Mus musculus Plbd2, Putative phospholipase B-like 2 [Q3TCN2] (entries 1 to 161 of 322)

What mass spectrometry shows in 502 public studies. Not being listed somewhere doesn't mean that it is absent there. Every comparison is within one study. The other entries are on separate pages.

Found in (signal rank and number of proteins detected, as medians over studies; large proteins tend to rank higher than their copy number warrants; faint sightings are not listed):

• podocytes [rank 160 of 7400 (1 study)]
• reprogrammed hepatocytes [rank 150 of 3800 (1 study)]
• cortico-hippocampal neurons [rank 260 of 3800 (1 study)]
• GT1-7 cells [rank 420 of 3700 (1 study)]
• C2C12 myotubes [rank 440 of 3700 (4 studies, 260 to 1500)]
• 3T3-L1 adipocytes [rank 440 of 3000 (1 study)]
• sperm [rank 540 of 4200 (3 studies, 420 to 770)]
• splenic red pulp macrophages [rank 680 of 6400 (1 study)]
• mast cells [rank 730 of 6600 (1 study)]
• alveolar macrophages [rank 590 of 4000 (1 study)]
• calvarial osteoblasts [rank 720 of 4800 (1 study)]
• macrophages [rank 820 of 5500 (2 studies, 400 to 1200)]
• urine [rank 280 of 610 (4 studies, 240 to 390)]
• pericytes [rank 810 of 5000 (1 study)]
• liver sinusoidal endothelial cells [rank 930 of 6500 (1 study)]
• preosteoclasts [rank 870 of 5600 (1 study)]
• lymph node fibroblastic reticular cells [rank 630 of 2800 (1 study)]
• skin fibroblasts [rank 890 of 5400 (1 study)]
• NCU10K cells [rank 770 of 3600 (1 study)]
• spinal cord neural stem cells [rank 960 of 5400 (1 study)]
• cortex [rank 1100 of 6700 (1 study)]
• cerebrospinal fluid [rank 600 of 1900 (5 studies, 460 to 1400)]
• Hoxb8-derived macrophages [rank 1000 of 5100 (2 studies, 660 to 1300)]
• bone marrow-derived macrophages [rank 930 of 4300 (12 studies, middle half 740 to 1300)]
• lung neutrophils [rank 880 of 3800 (1 study)]
• gonadal white adipocytes [rank 1300 of 7600 (1 study)]
• Y1 cells [rank 890 of 3400 (1 study)]
• astrocytes [rank 1300 of 6800 (2 studies, 1100 to 1400)]
• bone marrow-derived dendritic cells (Mus musculus with Murine coronavirus) [rank 780 of 2600 (1 study)]
• bEnd.3 cells [rank 1100 of 5300 (2 studies, 970 to 1300)]
• aortic arch [rank 660 of 1700 (1 study)]
• testis [rank 1200 of 5200 (9 studies, middle half 1100 to 1700)]
• microglia [rank 1200 of 6000 (9 studies, middle half 830 to 1500)]
• intestine [rank 1400 of 7600 (3 studies, 1400 to 2500)]
• epididymal white adipose tissue [rank 1300 of 6200 (3 studies, 1300 to 1700)]
• lung fibroblasts [rank 1400 of 7100 (1 study)]
• dorsal root ganglion macrophages [rank 720 of 1900 (1 study)]
• hippocampal CA pyramidal cell layer [rank 1000 of 3800 (1 study)]
• Neuro-2a cells [rank 1400 of 6900 (3 studies, 1400 to 1700)]
• renal proximal tubule cells [rank 780 of 2000 (1 study)]
• C2C12 cells [rank 1400 of 6100 (2 studies)]
• hepatoma cells [rank 1700 of 8600 (1 study)]
• primary myoblasts [rank 1300 of 5000 (2 studies, 1100 to 1600)]
• femur [rank 1200 of 3700 (2 studies, 830 to 1500)]
• kidney glomerulus [rank 1800 of 8800 (1 study)]
• cultured microglia [rank 1600 of 7000 (1 study)]
• dorsal root ganglion [rank 1700 of 7900 (3 studies, 1600 to 1700)]
• KP-1 cells [rank 1200 of 3600 (1 study)]
• pelvis [rank 1500 of 6100 (1 study)]
• suprachiasmatic nucleus [rank 770 of 1500 (1 study)]
• peritoneal macrophages [rank 1600 of 6800 (1 study)]
• pancreatic cancer cells [rank 1700 of 7100 (1 study)]
• pancreatic epithelial cells [rank 1500 of 5400 (1 study)]
• cortical cultures (Mus musculus with Human alphaherpesvirus 1) [rank 1300 of 4100 (1 study)]
• liver-recruited macrophages [rank 1400 of 4600 (1 study)]
• neural stem cells [rank 1300 of 4000 (3 studies, 770 to 4500)]
• cortical cultures [rank 1300 of 4200 (1 study)]
• gonadal adipose tissue [rank 1600 of 6400 (1 study)]
• cultured hippocampal neurons [rank 1300 of 4400 (1 study)]
• peritoneal mast cells [rank 1500 of 4700 (1 study)]
• forearm bone [rank 1700 of 6400 (1 study)]
• mixed forebrain culture [rank 1200 of 3300 (1 study)]
• B16 cells [rank 1700 of 5600 (1 study)]
• round spermatids [rank 1800 of 6100 (2 studies, 1700 to 1900)]
• activated splenocytes [rank 1700 of 5000 (1 study)]
• bone marrow-derived macrophages (Mus musculus with Mycobacterium avium) [rank 1100 of 2100 (1 study)]
• spleen [rank 1900 of 6300 (12 studies, middle half 1100 to 2500)]
• hippocampal neurons [rank 2000 of 7300 (2 studies, 860 to 3200)]
• subcutaneous white adipose tissue [rank 1900 of 6100 (3 studies, 1700 to 2700)]
• neuroblastoma tumor [rank 2200 of 8200 (2 studies, 1600 to 2900)]
• liver endothelial cells [rank 1600 of 4100 (1 study)]
• spermatocytes [rank 2100 of 7000 (1 study)]
• brain endothelial cells [rank 1700 of 4900 (4 studies, 380 to 1900)]
• pulmonary artery smooth muscle cells [rank 1200 of 2200 (1 study)]
• bone marrow-derived dendritic cells [rank 1400 of 2900 (2 studies, 680 to 2000)]
• AML cells [rank 1900 of 5600 (1 study)]
• retinal progenitor cells [rank 1700 of 4700 (1 study)]
• dentate gyrus granule cell layer [rank 1500 of 3700 (1 study)]
• embryonic fibroblasts [rank 1700 of 4700 (23 studies, middle half 1300 to 2400)]
• KPK cells [rank 1500 of 3700 (1 study)]
• Hoxb8 progenitor cells [rank 1800 of 4800 (1 study)]
• hepatocytes [rank 1900 of 5300 (4 studies, 610 to 3000)]
• hematopoietic progenitor cells [rank 2100 of 6600 (1 study)]
• γδT17 cells [rank 2000 of 6100 (1 study)]
• ovary [rank 2200 of 6900 (2 studies)]
• forebrain [rank 2300 of 7600 (1 study)]
• cochlea [rank 1000 of 1500 (1 study)]
• cortical astrocytes [rank 1700 of 3900 (2 studies, 760 to 2600)]
• MutuDC cells [rank 2200 of 6400 (1 study)]
• J774A.1 cells [rank 2100 of 5900 (1 study)]
• Hoxb8-derived neutrophils [rank 1700 of 3900 (1 study)]
• glomerulus [rank 2200 of 6300 (3 studies, 2000 to 2800)]
• fibroblasts [rank 2200 of 6400 (2 studies, 1200 to 3200)]
• cerebral cortex [rank 2200 of 6300 (11 studies, middle half 1800 to 3100)]
• C2C12 myoblasts [rank 1100 of 1700 (1 study)]
• monocytic MDSCs [rank 1200 of 1900 (1 study)]
• bone marrow [rank 2500 of 7600 (2 studies, 2200 to 2800)]
• intestinal epithelial cells [rank 2400 of 7300 (1 study)]
• forebrain excitatory neurons [rank 2000 of 4700 (1 study)]
• saliva [rank 1500 of 2700 (1 study)]
• liver [rank 2100 of 5200 (65 studies, middle half 1700 to 2500)]
• AML12 cells [rank 1900 of 4100 (3 studies, 1200 to 2300)]
• kidney medullary cells [rank 1900 of 4200 (1 study)]
• adipose tissue [rank 2400 of 6500 (1 study)]
• blood basophils [rank 1800 of 3700 (1 study)]
• calvaria [rank 2000 of 4600 (1 study)]
• sublingual gland [rank 1900 of 3900 (1 study)]
• pancreas [rank 2600 of 7400 (2 studies, 1300 to 4000)]
• NSC-34 cells [rank 2400 of 6300 (1 study)]
• N9 microglia [rank 2400 of 6300 (1 study)]
• cardiac outflow tract [rank 2400 of 6200 (1 study)]
• blastocyst [rank 2000 of 4200 (1 study)]
• stomach [rank 2700 of 7700 (3 studies, 2600 to 3700)]
• jejunum [rank 2300 of 5400 (3 studies, 1300 to 2500)]
• lung [rank 2400 of 6300 (15 studies, middle half 1900 to 3300)]
• Ba/F3 cells [rank 2300 of 5300 (2 studies, 1200 to 3300)]
• glomeruli [rank 3100 of 9700 (1 study)]
• granulosa cells [rank 1800 of 3200 (1 study)]
• BV-2 cells [rank 2300 of 5300 (2 studies, 1300 to 3300)]
• CLU177 cells [rank 2000 of 4100 (1 study)]
• visceral adipose tissue [rank 2500 of 6300 (2 studies, 790 to 4200)]
• distal colon [rank 2400 of 6000 (1 study)]
• aorta [rank 2100 of 4400 (3 studies, 1500 to 2200)]
• subcutaneous adipose tissue [rank 2500 of 6200 (2 studies, 530 to 4500)]
• embryonic cerebral cortex [rank 2500 of 6200 (2 studies, 2100 to 3000)]
• cerebellum [rank 2500 of 6000 (5 studies, 1900 to 3600)]
• hypothalamus [rank 2600 of 6300 (5 studies, 1400 to 3800)]
• brain [rank 2500 of 5800 (30 studies, middle half 2100 to 2800)]
• NIH-3T3 cells [rank 2300 of 4900 (7 studies, 610 to 3500)]
• ileum [rank 2600 of 6100 (1 study)]
• brown adipose tissue [rank 2600 of 6000 (5 studies, 1300 to 4500)]
• muscle [rank 2000 of 3500 (1 study)]
• embryonic stem cells [rank 2600 of 6100 (11 studies, middle half 2400 to 3200)]
• midbrain [rank 2400 of 5100 (1 study)]
• prostate [rank 1900 of 3100 (2 studies, 1800 to 1900)]
• mIMCD-3 cells [rank 2400 of 5100 (2 studies, 1900 to 2900)]
• tenocytes [rank 2600 of 6200 (1 study)]
• T cells [rank 2800 of 6800 (2 studies, 2300 to 3300)]
• lung tumor [rank 2400 of 5000 (2 studies, 1700 to 3000)]
• rectus femoris muscle [rank 1800 of 2700 (1 study)]
• IMG microglial cells [rank 3100 of 8100 (1 study)]
• nucleus pulposus [rank 2200 of 4300 (1 study)]
• immortalized macrophages [rank 2400 of 4900 (1 study)]
• hippocampus [rank 2500 of 5300 (23 studies, middle half 1900 to 3300)]
• spinal cord [rank 2500 of 5400 (2 studies, 1700 to 3300)]
• nucleus accumbens [rank 2500 of 5400 (1 study)]
• skeletal muscle [rank 2100 of 3800 (7 studies, 1600 to 4500)]
• alveolar type 2 cells [rank 2100 of 3700 (1 study)]
• Hoxb8-FL cells [rank 1800 of 2600 (1 study)]
• kidney [rank 2700 of 6000 (15 studies, middle half 2500 to 3300)]
• pancreatic islets [rank 2900 of 7200 (4 studies, 2100 to 5800)]
• proximal colon [rank 2700 of 5900 (1 study)]
• cortical neurons [rank 2700 of 6000 (5 studies, 1400 to 3400)]
• thalamus [rank 3300 of 8800 (1 study)]
• submandibular gland [rank 2200 of 3900 (1 study)]
• colon [rank 2800 of 6100 (6 studies, 1200 to 4900)]
• preMegE bone marrow progenitors [rank 2300 of 4200 (1 study)]
• Th17 cells [rank 2800 of 6000 (1 study)]
• BMA3.1A7 cells [rank 2700 of 5500 (1 study)]
• heart [rank 2600 of 4900 (11 studies, middle half 2300 to 3100)]
• LLC cells [rank 2700 of 5500 (1 study)]